Title: Rattus norvegicus Dhrs9 (Dehydrogenase/reductase SDR family member 9)

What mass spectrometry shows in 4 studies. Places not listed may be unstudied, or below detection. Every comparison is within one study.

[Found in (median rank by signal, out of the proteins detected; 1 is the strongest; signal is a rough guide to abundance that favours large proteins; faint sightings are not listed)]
* left atrium — no. 3800 of 5600 (1 study)
* right atrium — no. 4000 of 5700 (1 study)

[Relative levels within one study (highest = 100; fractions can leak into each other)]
* microvascular fragment spheroids 100, angiotumoroids 49

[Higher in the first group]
* lung tissue of rats; 24 h after oleic acid vs before treatment: 1.9-fold (n=3)

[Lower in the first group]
* angiotumoroids of primary rat breast tumor cells co-cultured with adipose-derived microvascular fragments in low-attachment culture vs spheroids of rat adipose-derived microvascular fragments grown in low-attachment culture; angiotumoroid (tumor cells plus microvascular fragments) vs microvascular fragment spheroid: 2-fold (n=4)
* membrane-enriched fraction of rat L6 myoblast cell line differentiated into myotubes; 1 day of differentiation vs undifferentiated myoblasts: 2.1-fold (n=3)
* membrane-enriched fraction of rat L6 myoblast cell line differentiated into myotubes; 3 days of differentiation vs undifferentiated myoblasts: 3.4-fold (n=3)
* membrane-enriched fraction of rat L6 myoblast cell line differentiated into myotubes; 7-day myotubes vs undifferentiated myoblasts: 5.9-fold (n=3)